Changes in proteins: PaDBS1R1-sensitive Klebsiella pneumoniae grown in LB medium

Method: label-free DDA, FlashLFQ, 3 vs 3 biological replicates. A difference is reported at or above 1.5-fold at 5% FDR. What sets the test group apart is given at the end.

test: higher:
Gene,Protein name,Fold change,q
tdcC,Threonine/serine transporter TdcC,7.3x,0.0002
dhaB2,Glycerol dehydratase,6.9x,0.002
KPN_03856,Putative Mg/Co/Ni transporter MgtE,6.7x,0.004
KPN78578_43500,UPF0597 protein KPN78578_43500,5.5x,0.0009
dhaB3,Glycerol dehydratase,5x,0.001
yciD,Outer membrane protein W colicin S4 receptor putative transport protein,4.4x,0.03
arnC,Undecaprenyl-phosphate 4-deoxy-4-formamido-L-arabinose transferase,4.2x,0.0009
tdcB,Threonine dehydratase,4.1x,0.002
tdcD,Propionate kinase,4x,0.0003
KPN_01945,Zinc-containing alcohol dehydrogenase superfamily,3.8x,0.03
yhbU,Putative collagenase,3.8x,0.005
orfZ,Glycerol dehyrdratase activator,3.6x,0.001
treB,"PTS family enzyme IIBC, trehalose(Maltose)-specific",3.6x,0.0006
dhaB1,Glycerol dehydratase,3.5x,0.0007
tdcA,Transcriptional activator for amino acids degradation (LysR family),3.5x,0.005
cspD,"DNA replication inhibitor, nucleic acid-binding domain",3.4x,0.03
dhaD,Putative glycerol dehydrogenase,3.2x,0.0005
KPN_02389,Putative cytoplasmic protein,3.1x,0.05
ackA,Acetate kinase,2.8x,0.001
maeA,NAD-dependent malic enzyme,2.8x,0.003
nupC,Nucleoside permease,2.6x,0.002
cydA,"Cytochrome d terminal oxidase, polypeptide subunit I",2.6x,0.002
KPN_01905,Putative transcriptional regulator (LysR family),2.5x,0.006
yjiY,Carbon starvation protein,2.5x,0.002
dhaL,"Putative dihydroxyacetone kinase, C-terminal domain",2.4x,0.001
arnB,UDP-4-amino-4-deoxy-L-arabinose--oxoglutarate aminotransferase,2.4x,0.003
tdcE,Probable formate acetyltransferase 3,2.4x,0.004
lysS,Lysine--tRNA ligase,2.4x,0.008
yiaD,Putative outer membrane protein,2.4x,0.02
cadA,Lysine decarboxylase 1,2.4x,0.02
mgtA,"Mg2+ transport ATPase, P-type 1",2.4x,0.005
cbiD,Cobalt-precorrin-5B C(1)-methyltransferase,2.3x,0.04
KPN_04820,Permease IIC component,2.3x,0.02
yjiM,Putative 2-hydroxyglutaryl-CoA dehydratase,2.3x,0.005
KPN_00892,Putative signal transduction histidine kinase,2.3x,0.002
dhaK,"Putative dihydroxyacetone kinase, N-terminal domain",2.2x,0.004
iolE,Inosose dehydratase,2.2x,0.02
orfY,Heme-binding protein,2.2x,0.002
rihA,Pyrimidine-specific ribonucleoside hydrolase RihA,2.2x,0.007
KPN_00349,"Putative fructose-1,6-bisphosphate aldolase type II",2.2x,0.04
dmsA,"Anaerobic dimethyl sulfoxide (DMSO) reductase, subunit A",2.2x,0.002
yfeC,Putative negative regulator,2.2x,0.003
ndh,Respiratory NADH dehydrogenase,2.1x,0.003
KPN78578_15540,UPF0482 protein KPN78578_15540,2.1x,0.03
galK,Galactokinase,2.1x,0.04
fsa,Fructose-6-phosphate aldolase,2.1x,0.006
grcA,Autonomous glycyl radical cofactor,2.1x,0.003
glpD,Glycerol-3-phosphate dehydrogenase,2.1x,0.002
KPN_04673,Putative carbohydrate kinase,2.1x,0.005
KPN_00559,"Mg2+ transport ATPase, P-type 1",2.1x,0.008
frdB,Succinate dehydrogenase iron-sulfur subunit,2x,0.003
yrbD,"Putative transport protein (ABC superfamily, peri_bind)",2x,0.007
dhaM,Putative PTS hybrid protein,2x,0.006
treC,Trehalase 6-P hydrolase,2x,0.002
glpA,Glycerol-3-phosphate dehydrogenase,2x,0.01
dhaT,"1,3-propanediol oxidoreductase",2x,0.005
KPN_04676,Putative epimerase/isomerase,2x,0.005
KPN_02578,Putative cellobiose-specific PTS permease,1.9x,0.02
KPN_02441,Putative dehydrogenase,1.9x,0.006
ybhG,HlyD_D23 domain-containing protein,1.9x,0.01
yeiU,Lipid A 1-diphosphate synthase,1.9x,0.004
tatB,Sec-independent protein translocase protein TatB,1.9x,0.02
nrdD,Anaerobic ribonucleoside-triphosphate reductase,1.9x,0.009
frdA,Fumarate reductase flavoprotein subunit,1.9x,0.003
yjiA,Putative synthesis protein,1.9x,0.004
KPN_02822,"Putative glycoside hydrolase, family 1",1.9x,0.02
hypD,Hydrogenase maturation factor,1.9x,0.01
KPN_00381,Oxidoreductase,1.9x,0.02
yjgQ,"Putative transmembrane protein, transport",1.8x,0.008
ynfE,"Putative dimethyl sulfoxide reductase, major subunit",1.8x,0.009
KPN_04807,Putative glucosamine-fructose-6-phosphate aminotransferase,1.8x,0.005
arnA,Bifunctional polymyxin resistance protein ArnA,1.8x,0.007
adhP,Alcohol dehydrogenase,1.8x,0.008
cbiK,Sirohydrochlorin cobaltochelatase,1.8x,0.007
yggL,Uncharacterized protein,1.8x,0.005
KPN_01015,Putative tartrate dehydrogenase,1.8x,0.009
dsbB,Disulfide bond formation protein B,1.8x,0.02
proP,Low-affinity transport system proline permease II,1.7x,0.03
ynjE,Sulfurtransferase,1.7x,0.05
ybeL,Putative alpha helical protein,1.7x,0.009
KPN_04085,"Putative glycoside hydrolase, family 4",1.7x,0.01
iolG,Inositol 2-dehydrogenase,1.7x,0.02
KPN_04674,Putative acetolactate synthase large subunit,1.7x,0.004
ygiM,SH3b domain-containing protein,1.7x,0.02
udp,Uridine phosphorylase,1.7x,0.003
KPN_04669,AP_endonuc_2 domain-containing protein,1.7x,0.02
cobT,Nicotinate-nucleotide--dimethylbenzimidazole phosphoribosyltransferase,1.7x,0.01
KPN_01743,PTS family enzyme IIA/ enzyme IIBC,1.7x,0.03
hycE,"Hydrogenase 3, large subunit (Part of FHL complex)",1.7x,0.03
KPN_01744,D-allulose-6-phosphate 3-epimerase,1.7x,0.03
yajR,Putative transport protein,1.7x,0.04
potA,Spermidine/putrescine import ATP-binding protein PotA,1.7x,0.03
dsdA,D-serine dehydratase,1.7x,0.03
phoC,Acid phosphatase,1.7x,0.009
fimA,Major type 1 subunit fimbrin (Pilin),1.6x,0.02
KPN_04670,Putative aldehyde dehydrogenase,1.6x,0.02
manZ,"PTS enzyme IID, mannose-specific",1.6x,0.03
KPN_00495,"Putative acetyltransferase, GNAT family",1.6x,0.05
pal,Peptidoglycan-associated protein,1.6x,0.02
cdd,Cytidine deaminase,1.6x,0.03
KPN_00260,KpLE2 phage-like element putative methyltransferase,1.6x,0.03
KPN_00351,Putative sugar-specific permeas,1.6x,0.03
pflB,Formate acetyltransferase 1,1.6x,0.02
mdoH,Glucans biosynthesis glucosyltransferase H,1.6x,0.02
KPN_01753,Putative ABC-type spermidine/putrescine transport systems,1.6x,0.03
ybbK,Putative protease,1.6x,0.01
KPN_00488,5-hydroxyisourate hydrolase,1.6x,0.005
eutC,Ethanolamine ammonia-lyase light chain,1.6x,0.03
KPN_01680,PTS family enzyme IIA/ FPr,1.6x,0.04
ydjN,Bifunctional putative transport protein/putative kinase,1.6x,0.05
yggB,Component of the MscS mechanosensitive channel,1.6x,0.005
pta,Phosphate acetyltransferase,1.6x,0.01
yrbF,Putative ATP-binding component of a transport system,1.6x,0.01
pgm,Phosphoglucomutase,1.5x,0.04
yrfF,Putative dehydrogenase,1.5x,0.04
cbiC,CbiC domain-containing protein,1.5x,0.01
murE,"UDP-N-acetylmuramoyl-L-alanyl-D-glutamate--2,6-diaminopimelate ligase",1.5x,0.03
yfeD,Putative negative regulator,1.5x,0.01
ybjP,Putative lipoprotein,1.5x,0.01
galF,UDP-glucose pyrophosphorylase,1.5x,0.05

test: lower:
Gene,Protein,Fold change,q
argT,"Lysine-, arginine-, ornithine-binding periplasmic protein",9.7x,0.006
KPN_02088,Putative ABC transporter periplasmic binding protein,8.7x,0.003
zraP,Zinc resistance-associated protein,6.1x,0.0003
gltI,Glutamate/aspartate periplasmic binding protein,5.7x,0.001
KPN_04710,Helicase C-terminal domain-containing protein,5.5x,0.02
hutH,Histidine ammonia-lyase,5x,0.002
cysP,Thiosulfate binding protein,4.6x,0.003
astB,N-succinylarginine dihydrolase,4.5x,0.001
ycdO,Iron uptake system component EfeO,4.2x,0.002
KPN_01494,Arginine N-succinyltransferase,4x,0.007
glnH,Glutamine ABC transporter periplasmic-binding protein,3.9x,0.0005
hutU,Urocanate hydratase,3.8x,0.006
KPN_02149,Putative ABC transporter periplasmic solute-binding protein,3.8x,0.03
modA,"Molybdate transport protein (ABC superfamily, peri_bind)",3.6x,0.002
KPN_02173,Putative translation initiation inhibitor,3.6x,0.007
cybC,Cytochrome b(562),3.6x,0.0006
hutC,Histidine utilization repressor,3.6x,0.003
hutI,Imidazolonepropionase,3.6x,0.001
carA,Carbamoyl-phosphate synthase small chain,3.3x,0.003
astE,Succinylglutamate desuccinylase,3.3x,0.002
iscR,HTH-type transcriptional regulator IscR,3.2x,0.005
yncE,Putative receptor,3.2x,0.001
KPN_02152,Putative 5-methyltetrahydropteroyltriglutamate-homocysteine methyltransferase,3.1x,0.02
putP,Sodium/proline symporter,3x,0.01
pyrB,Aspartate carbamoyltransferase catalytic subunit,3x,0.002
rbsB,D-ribose periplasmic binding protein,2.8x,0.002
fldA,Flavodoxin,2.8x,0.001
lolA,Outer-membrane lipoprotein carrier protein,2.8x,0.002
dppA,Dipeptide transport protein,2.8x,0.002
KPN_01108,Putative TonB-dependent receptor,2.7x,0.008
carB,Carbamoyl-phosphate synthase large chain,2.7x,0.002
dppD,"Dipeptide transport protein (ABC superfamily, atp_bind)",2.7x,0.002
hutG,Formimidoylglutamase,2.6x,0.005
dadA,D-amino acid dehydrogenase,2.5x,0.001
oppA,"Oligopeptide transport protein (ABC superfamily, peri_bind)",2.5x,0.007
entC,Isochorismate synthase,2.5x,0.009
KPN_00497,DUF1471 domain-containing protein,2.5x,0.001
pstS,Phosphate-binding protein PstS,2.4x,0.0009
aldB,Aldehyde dehydrogenase B (Lactaldehyde dehydrogenase),2.4x,0.01
rpoZ,DNA-directed RNA polymerase subunit omega,2.3x,0.001
tsaC,Threonylcarbamoyl-AMP synthase,2.3x,0.01
cysA,Sulfate/thiosulfate import ATP-binding protein CysA,2.3x,0.005
argD,Acetylornithine/succinyldiaminopimelate aminotransferase,2.3x,0.02
yggW,Heme chaperone HemW,2.3x,0.04
KPN_03415,Putative aminotransferase,2.3x,0.003
pth,Peptidyl-tRNA hydrolase,2.2x,0.02
ppiA,Peptidyl-prolyl cis-trans isomerase,2.2x,0.002
acs,Acetyl-coenzyme A synthetase,2.2x,0.002
cspA,"Cold shock protein 7.4, transcriptional activator of hns",2.2x,0.005
trxC,Putative thioredoxin-like protein,2.1x,0.003
dctA,C4-dicarboxylate transport protein,2.1x,0.02
glnQ,Glutamine ABC transporter ATP-binding component,2.1x,0.006
mglB,"Galactose transport protein (ABC superfamily, peri_bind)",2.1x,0.02
hisJ,"Histidine transport protein (ABC superfamily, peri_bind)",2.1x,0.01
gdhA,Glutamate dehydrogenase,2x,0.02
betA,Oxygen-dependent choline dehydrogenase,2x,0.003
cysN,Sulfate adenylyltransferase subunit 1,2x,0.003
alr,Alanine racemase,2x,0.02
putA,Bifunctional protein PutA,1.9x,0.002
osmY,Hyperosmotically inducible periplasmic protein,1.9x,0.006
sodA,Superoxide dismutase,1.9x,0.004
KPN_00509,Putative periplasmic binding protein,1.9x,0.003
msrA,Peptide methionine sulfoxide reductase MsrA,1.9x,0.01
oppD,Oligopeptide transporter ATP-binding component,1.9x,0.01
ndk,Nucleoside diphosphate kinase,1.9x,0.004
gltP,Proton/glutamate-aspartate symporter,1.9x,0.03
hpaE,4-hydroxyphenylacetate catabolism,1.9x,0.005
KPN_04640,Putative periplasmic protein,1.8x,0.02
KPN_01492,Glutamate dehydrogenase,1.8x,0.02
entB,"2,3-dihydro-2,3-dihydroxybenzoate synthetase, isochroismatase",1.8x,0.02
rnd,Ribonuclease D,1.8x,0.03
betB,NAD/NADP-dependent betaine aldehyde dehydrogenase,1.8x,0.01
lsrF,"3-hydroxy-5-phosphonooxypentane-2,4-dione thiolase",1.8x,0.02
sitA,Iron transporter: fur regulated,1.8x,0.04
exbD,Uncharacterized protein,1.8x,0.04
fumA,Fumarate hydratase class I,1.8x,0.005
yeiQ,Putative mannitol dehydrogenase,1.8x,0.03
nhaR,Transcriptional activator of cation transport (LysR family),1.8x,0.01
ushA,UDP-sugar hydrolase (5'-nucleotidase),1.7x,0.005
yccJ,Uncharacterized protein,1.7x,0.005
thrC,Threonine synthase,1.7x,0.03
map,Methionine aminopeptidase,1.7x,0.01
dsbA,Thiol:disulfide interchange protein,1.7x,0.009
cysJ,Sulfite reductase [NADPH] flavoprotein alpha-component,1.7x,0.04
spy,Periplasmic protein,1.7x,0.02
sthA,Soluble pyridine nucleotide transhydrogenase,1.7x,0.01
proX,"Glycine/betaine/proline transport protein (ABC superfamily, peri_bind)",1.7x,0.02
KPN_02245,Peripla_BP_4 domain-containing protein,1.7x,0.04
ybiV,"Conserved protein, phophatase-like domain",1.7x,0.02
purL,Phosphoribosylformylglycinamidine synthase,1.6x,0.02
KPN_01802,Putative pyridoxal-dependent decarboxylase,1.6x,0.006
cysB,Transcriptional regulator for cysteine regulon,1.6x,0.03
yebR,GAF domain-containing protein,1.6x,0.01
purK,N5-carboxyaminoimidazole ribonucleotide synthase,1.6x,0.009
infA,Translation initiation factor IF-1,1.6x,0.005
iscA,Iron-binding protein IscA,1.6x,0.02
gmk,Guanylate kinase,1.6x,0.01
serB,3-phosphoserine phosphatase,1.6x,0.02
yieN,Putative 2-component regulator,1.6x,0.01
oppF,ATP-binding protein of oligopeptide ABC transport system,1.6x,0.04
greA,Transcription elongation factor GreA,1.6x,0.03
sucB,Dihydrolipoyllysine-residue succinyltransferase component of 2-oxoglutarate dehydrogenase complex,1.6x,0.009
dksA,RNA polymerase-binding transcription factor DksA,1.6x,0.04
ydcI,Putative transcriptional regulator (LysR familiy),1.6x,0.02
mqo,Probable malate:quinone oxidoreductase,1.6x,0.02
grxC,Glutaredoxin,1.6x,0.006
purM,Phosphoribosylformylglycinamidine cyclo-ligase,1.5x,0.009
ygiC,Putative glutathione-like synthetase,1.5x,0.01
pyrC,Dihydroorotase,1.5x,0.05
purH,Bifunctional purine biosynthesis protein PurH,1.5x,0.03
rpsI,Small ribosomal subunit protein uS9,1.5x,0.01
trpA,Tryptophan synthase alpha chain,1.5x,0.04
fimC,Periplasmic chaperone,1.5x,0.02
artI,Arginine 3rd transport system periplasmic binding protein,1.5x,0.03

What differed: PaDBS1R1 (5.8 µmol/L) vs untreated, in sensitive strain. A Klebsiella pneumoniae strain sensitive to the antimicrobial peptide PaDBS1R1 was grown in LB broth with or without the peptide at 5.8 µmol/L. Whole-cell proteins were compared by label-free mass spectrometry. Cationic antimicrobial peptides disrupt bacterial membranes, and bacteria can respond by modifying lipid A, for example by adding aminoarabinose through the arn pathway.

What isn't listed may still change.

Proteins rising with the peptide include ArnB and ArnC of the lipid A aminoarabinose pathway, glycerol dehydratase subunits and their activator, and enzymes of the tdc threonine-degradation operon. Several proteins fall with the peptide. These include enzymes of histidine utilization (hut) and arginine succinyltransferase catabolism (ast), along with several periplasmic amino-acid-binding proteins such as ArgT, GltI and GlnH.